## Protein S100-A4 (S100a4) in Mus musculus (entries 1 to 175 of 350)

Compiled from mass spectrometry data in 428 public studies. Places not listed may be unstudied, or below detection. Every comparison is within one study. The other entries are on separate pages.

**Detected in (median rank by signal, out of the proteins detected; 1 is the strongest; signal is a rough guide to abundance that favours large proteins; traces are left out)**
* Hoxb8-derived macrophages; #12 of 5100 (2 studies, 3 to 22)
* immortalized bone marrow-derived macrophages; #23 of 4400 (5 studies, 1 to 320)
* calvarial osteoblasts; #27 of 4800 (1 study)
* bone marrow-derived macrophages (Mus musculus with Mycobacterium avium); #18 of 2100 (1 study)
* γδT17 cells; #33 of 6100 (1 study)
* NIH-3T3 cells; #28 of 4100 (10 studies, middle half 14 to 66)
* NCU10K cells; #27 of 3600 (1 study)
* tenocytes; #43 of 6200 (1 study)
* 3T3-L1 adipocytes; #30 of 3000 (1 study)
* C2C12 myoblasts; #28 of 1700 (1 study)
* macrophages; #50 of 5500 (2 studies, 50 to 51)
* RAW264.7 cells; #44 of 3800 (6 studies, 27 to 160)
* C2C12 myotubes; #48 of 3800 (3 studies, 7 to 190)
* bone marrow-derived macrophages; #53 of 3600 (13 studies, middle half 18 to 280)
* pancreatic cancer cells; #79 of 7100 (1 study)
* Pfa1 embryonic fibroblasts; #45 of 1900 (1 study)
* RAW264.7 cells (Mus musculus with Streptococcus suis); #58 of 2800 (1 study)
* osteoclasts; #71 of 3400 (1 study)
* bone marrow-derived dendritic cells; #72 of 2900 (2 studies, 67 to 76)
* bone marrow-derived dendritic cells (Mus musculus with Murine coronavirus); #69 of 2600 (1 study)
* gonadal white adipocytes; #120 of 7600 (1 study)
* bone marrow inflammatory monocytes; #110 of 6700 (1 study)
* ear dermis; #62 of 2000 (1 study)
* Renca cells; #43 of 920 (1 study)
* BV-2 cells; #120 of 6000 (5 studies, 34 to 540)
* preosteoclasts; #120 of 5600 (1 study)
* BMA3.1A7 cells; #130 of 5500 (1 study)
* MPC3 cells; #100 of 2500 (1 study)
* skin fibroblasts; #160 of 5400 (1 study)
* peritoneal macrophages; #180 of 6800 (1 study)
* spinal cord macrophages; #220 of 8400 (1 study)
* bone marrow monocytes; #160 of 4100 (1 study)
* paw skin; #210 of 6900 (2 studies, 210 to 220)
* pericytes; #190 of 5000 (1 study)
* GT1-7 cells; #180 of 3700 (1 study)
* back skin dermis; #130 of 1900 (1 study)
* MC3T3 cells; #71 of 480 (1 study)
* embryonic fibroblasts; #230 of 5000 (25 studies, middle half 62 to 840)
* mast cells; #270 of 6600 (1 study)
* fibroblasts; #270 of 6400 (2 studies, 100 to 430)
* cortical projection neurons; #130 of 1400 (1 study)
* C2C12 cells; #290 of 7200 (1 study)
* forearm bone; #280 of 6400 (1 study)
* femur; #300 of 6200 (1 study)
* tendon; #220 of 3000 (2 studies, 150 to 290)
* CD8+ T cells; #330 of 6700 (11 studies, middle half 270 to 3500)
* muscle stem cells; #310 of 5900 (2 studies, 110 to 510)
* primary myoblasts; #290 of 5000 (2 studies, 210 to 380)
* pelvis; #340 of 6100 (1 study)
* bEnd.3 cells; #330 of 5300 (2 studies, 66 to 600)
* forepaw; #280 of 3500 (1 study)
* J774A.1 cells; #370 of 5900 (1 study)
* lens fiber cells; #250 of 2300 (1 study)
* flexor digitorum brevis muscle; #230 of 1700 (1 study)
* peritoneal exudate cells; #390 of 4700 (1 study)
* muscle-tendon junction; #350 of 3400 (1 study)
* sciatic nerve; #490 of 6400 (5 studies, 350 to 1100)
* AML cells; #490 of 5600 (1 study)
* aorta; #350 of 2800 (6 studies, 120 to 850)
* IMG microglial cells; #600 of 7700 (2 studies, 280 to 920)
* hippocampal slice culture; #290 of 1800 (1 study)
* trachea; #240 of 1300 (1 study)
* calvaria; #480 of 4600 (1 study)
* thoracic aorta; #640 of 7900 (1 study)
* intestinal dendritic cells; #180 of 580 (1 study)
* cytotoxic T cells; #670 of 6600 (5 studies, 160 to 990)
* subcutaneous white adipose tissue; #660 of 6100 (3 studies, 330 to 1500)
* renal proximal tubule cells; #400 of 2000 (1 study)
* skin; #460 of 2600 (3 studies, 140 to 650)
* activated T cells; #430 of 2300 (1 study)
* spleen T cells; #550 of 3300 (1 study)
* dorsal root ganglion; #940 of 8800 (2 studies, 880 to 990)
* bone marrow; #680 of 4400 (4 studies, 290 to 960)
* CT26 cells; #470 of 2100 (1 study)
* T cells; #830 of 6100 (3 studies, 440 to 1200)
* periodontal ligament; #240 of 500 (1 study)
* Ba/F3 cells; #690 of 3900 (2 studies, 530 to 840)
* LM3 cells; #840 of 5800 (1 study)
* splenic red pulp macrophages; #910 of 6400 (1 study)
* spleen; #950 of 6600 (11 studies, middle half 590 to 1600)
* prostate; #650 of 3100 (2 studies, 520 to 780)
* adipose tissue; #950 of 6500 (1 study)
* epididymal white adipose tissue; #820 of 4800 (5 studies, 310 to 1700)
* hematopoietic progenitor cells; #970 of 6600 (1 study)
* CD4+ T cells; #940 of 6100 (7 studies, 240 to 4000)
* superior mesenteric artery; #630 of 2400 (1 study)
* lymph node fibroblastic reticular cells; #680 of 2800 (1 study)
* MEF cells; #930 of 5100 (1 study)
* monocytic MDSCs; #580 of 1900 (1 study)
* lens; #750 of 3100 (2 studies, 680 to 830)
* peripheral nerve; #750 of 2900 (1 study)
* saliva; #760 of 2700 (1 study)
* immortalized macrophages; #890 of 3400 (2 studies, 810 to 980)
* hepatoma cells; #1400 of 8600 (1 study)
* RIL-175 cells; #680 of 1900 (1 study)
* synovial fluid; #690 of 2000 (1 study)
* thymus; #1400 of 7900 (2 studies)
* N9 microglia; #1300 of 6300 (1 study)
* lung tumor; #1200 of 5500 (1 study)
* Pfa1 cells; #1000 of 4100 (1 study)
* iKras PDAC cells; #1200 of 5100 (1 study)
* spinal cord stem cell cultures; #1500 of 7700 (1 study)
* soleus muscle; #1100 of 4200 (7 studies, 300 to 1500)
* bronchoalveolar lavage fluid; #550 of 1100 (1 study)
* mammary tumor cells; #900 of 2800 (2 studies, 770 to 1000)
* B16-F10 cells; #1500 of 7400 (1 study)
* LLC cells; #1300 of 5500 (1 study)
* skeletal muscle endothelial cells; #500 of 810 (1 study)
* small cell lung cancer cells; #1400 of 5700 (1 study)
* cecum; #1200 of 4200 (1 study)
* blood plasma; #570 of 960 (3 studies, 530 to 800)
* sublingual gland; #1200 of 3900 (1 study)
* colon; #1300 of 4400 (8 studies, middle half 880 to 1600)
* oocytes; #1100 of 3000 (2 studies, 84 to 2000)
* CLU177 cells; #1300 of 4100 (1 study)
* tibialis anterior muscle; #880 of 2000 (3 studies, 870 to 1300)
* cortico-hippocampal neurons; #1200 of 3800 (1 study)
* lung endothelial cells; #600 of 900 (1 study)
* dorsal root ganglion macrophages; #890 of 1900 (1 study)
* intestine; #1900 of 7800 (2 studies, 1800 to 2000)
* lung; #1600 of 5700 (16 studies, middle half 1100 to 2800)
* gastrocnemius muscle; #1200 of 3000 (4 studies, 1100 to 2000)
* neuroblastoma tumor; #2000 of 8200 (2 studies, 1500 to 2500)
* gonadal adipose tissue; #1800 of 6400 (1 study)
* splenic CD4+ T cells; #960 of 1700 (1 study)
* TtT/GF cells; #1000 of 2000 (1 study)
* rectus femoris muscle; #1200 of 2700 (1 study)
* lung fibroblasts; #2000 of 7100 (1 study)
* blood myeloid cells; #1900 of 6000 (1 study)
* Y1 cells; #1400 of 3400 (1 study)
* skeletal muscle; #1500 of 3600 (13 studies, middle half 1300 to 1600)
* left atrium; #1800 of 5500 (1 study)
* glomeruli; #2400 of 9700 (1 study)
* glomerulus; #1600 of 4200 (5 studies, 610 to 2400)
* microglia; #1900 of 6000 (6 studies, 100 to 3700)
* cortical cultures; #1700 of 4200 (1 study)
* brain endothelial cells; #1900 of 5500 (3 studies, 1900 to 2500)
* E0771 cells; #2000 of 6000 (1 study)
* stomach; #2300 of 7700 (3 studies, 2300 to 4400)
* alveolar macrophages; #1700 of 4000 (1 study)
* right atrium; #2000 of 5500 (1 study)
* visceral adipose tissue; #2200 of 6300 (2 studies, 1700 to 2600)
* subcutaneous adipose tissue; #2100 of 6200 (2 studies, 1000 to 3300)
* muscle; #1600 of 3500 (2 studies, 1500 to 1800)
* quadriceps muscle; #1800 of 4200 (2 studies, 1700 to 2000)
* brown adipose tissue; #2200 of 5300 (6 studies, 770 to 3900)
* cortical astrocytes; #2400 of 6500 (1 study)
* submandibular gland; #1900 of 3900 (1 study)
* right ventricle; #2100 of 4900 (3 studies, 2100 to 2200)
* kidney medullary cells; #2000 of 4200 (1 study)
* cardiac endothelial cells; #1400 of 2100 (1 study)
* large intestine; #2700 of 7300 (1 study)
* cardiomyocytes; #2300 of 5500 (1 study)
* diaphragm; #2500 of 6100 (1 study)
* distal colon; #2400 of 6000 (1 study)
* left ventricle; #2200 of 4800 (5 studies, 1500 to 3000)
* ovary; #2700 of 6900 (2 studies, 1400 to 3900)
* natural killer cells; #2200 of 4600 (1 study)
* aortic root; #1600 of 2400 (1 study)
* back skin; #2000 of 3600 (1 study)
* Hepa 1-6 cells; #2700 of 6100 (2 studies, 1500 to 3800)
* circle of Willis; #2200 of 4000 (1 study)
* reticulocytes; #1700 of 2500 (1 study)
* kidney; #2700 of 6300 (12 studies, middle half 2400 to 3800)
* nucleus pulposus; #2300 of 4300 (1 study)
* heart; #2400 of 4600 (15 studies, middle half 1900 to 2700)
* peritoneal mast cells; #2400 of 4700 (1 study)
* cortex; #2900 of 6700 (1 study)
* hippocampus; #2500 of 4900 (8 studies, middle half 2100 to 2800)
* proximal colon; #2800 of 5900 (1 study)
* cortical cultures (Mus musculus with Human alphaherpesvirus 1); #2300 of 4100 (1 study)
* pancreatic islets; #2800 of 5700 (4 studies, 560 to 4100)
* kidney glomerulus; #3500 of 8800 (1 study)
* glomerular endothelial cells; #2400 of 4000 (1 study)
* spermatogonia; #3200 of 7300 (1 study)